== Neurospora crassa NCU00424 (Spo76 protein) ==

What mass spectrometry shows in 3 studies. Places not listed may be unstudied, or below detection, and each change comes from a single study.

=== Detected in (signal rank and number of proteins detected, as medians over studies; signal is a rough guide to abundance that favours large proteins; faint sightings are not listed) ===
* mycelium — no. 780 of 3600 (1 study)
* conidia — no. 1100 of 3600 (1 study)
* cultured cells — no. 1700 of 3200 (2 studies, 1600 to 1800)